Title: ADP-L-glycero-D-manno-heptose-6-epimerase (hldD), Escherichia coli [P67910]

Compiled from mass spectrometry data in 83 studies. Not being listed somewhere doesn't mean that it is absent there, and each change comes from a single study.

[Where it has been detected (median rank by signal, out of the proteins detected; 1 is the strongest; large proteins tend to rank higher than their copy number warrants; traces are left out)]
* cultured cells (Escherichia coli with Eggerthella lenta)  rank 120 of 1300 (1 study)
* cultured cells (Escherichia coli with Escherichia virus T7)  rank 180 of 2700 (1 study)
* adhered cells  rank 140 of 1000 (1 study)
* biofilm  rank 200 of 2100 (2 studies, 190 to 210)
* cultured cells (Escherichia coli with Escherichia phage hildybeyeler)  rank 260 of 2400 (1 study)
* cultured cells  rank 210 of 1600 (69 studies, middle half 160 to 260)
* cultured cells (Escherichia coli with Piromyces finnis)  rank 260 of 1600 (1 study)
* SNU-C5 cells (Homo sapiens with Escherichia coli)  rank 3600 of 9100 (1 study)

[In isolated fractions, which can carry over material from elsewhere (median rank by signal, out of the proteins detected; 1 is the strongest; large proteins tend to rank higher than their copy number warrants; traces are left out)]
* cultured cells, protein aggregates  rank 36 of 2400 (1 study)
* cultured cells, soluble high molecular weight fraction  rank 120 of 1800 (1 study)
* cultured cells, 20S particles  rank 110 of 1100 (1 study)
* cultured cells, Tris-soluble fraction  rank 120 of 830 (1 study)
* cultured cells, soluble fraction  rank 230 of 2100 (1 study)
* cultured cells, extracellular vesicles  rank 140 of 750 (1 study)
* cultured cells, inclusion bodies  rank 180 of 1100 (1 study)
* cultured cells, 30S ribosomal particles  rank 180 of 1000 (1 study)
* culture medium (Escherichia phage lambda with Escherichia coli)  rank 220 of 1500 (1 study)
* cultured cells, 40S particles  rank 190 of 1000 (1 study)
* cultured cells, 50S ribosomal subunits  rank 150 of 560 (1 study)
* cultured cells, insoluble fraction  rank 340 of 1900 (3 studies, 280 to 360)
* cultured cells, 50S ribosomal particles  rank 250 of 860 (1 study)

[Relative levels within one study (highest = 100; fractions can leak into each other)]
* fractions of cultured cells: Tris-soluble fraction 100, Tris/SDS-soluble fraction 4, Tris/Triton X-100-soluble fraction 2

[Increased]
* periplasmic hGH production (DsbA signal peptide) vs empty vector [Escherichia coli W3110 Δrha cells carrying a rhamnose-inducible expression vector, grown in LB]: 1.7× (n=3)
* periplasmic hGH production (Hbp signal peptide) vs empty vector [Escherichia coli W3110 Δrha cells carrying a rhamnose-inducible expression vector, grown in LB]: 1.5× (n=3)
* 5x rnpA49 amplification vs rnpA49 parent, both at 40 C [Escherichia coli K-12 MG1655 cultures]: 1.5× (n=2)
* EPEC-0 infection (2 h) vs uninfected [human SNU-C5 colorectal cancer cells]: 8.1× (n=2)
* EPEC-1 infection (2 h) vs uninfected [human SNU-C5 colorectal cancer cells]: 38× (n=2)
* EPEC-2 infection (2 h) vs uninfected [human SNU-C5 colorectal cancer cells]: 32× (n=2)
* EPEC-1 TirAA infection (2 h) vs uninfected [human SNU-C5 colorectal cancer cells]: 47× (n=2)

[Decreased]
* hfq deletion vs wild type [Escherichia coli K-12 MG1655 cells grown in Gutnick minimal medium and nitrogen-starved for 24 h]: 1.6× (n=3)

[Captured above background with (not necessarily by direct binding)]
* SecY-SPA pull-down vs control pull-down [anti-FLAG pull-downs of peptidisc-reconstituted membrane proteome from Escherichia coli K-12 cells]: quantified only in SecY bait (n=3)
* Resc4 pull-down vs column without bait [soluble lysate of Escherichia coli on Ni-NTA columns]: 260× (n=2)

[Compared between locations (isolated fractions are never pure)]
* Tris/Triton X-100-soluble fraction vs Tris-soluble fraction [Escherichia coli K-12 MG1655 cells grown in LB to early stationary phase]: 41× lower (n=3)
* Tris/SDS-soluble fraction vs Tris-soluble fraction [Escherichia coli K-12 MG1655 cells grown in LB to early stationary phase]: 22× lower (n=3)
* outer membrane vesicles vs parent whole bacteria [Escherichia coli cultured cells]: 1.7× lower (n=3)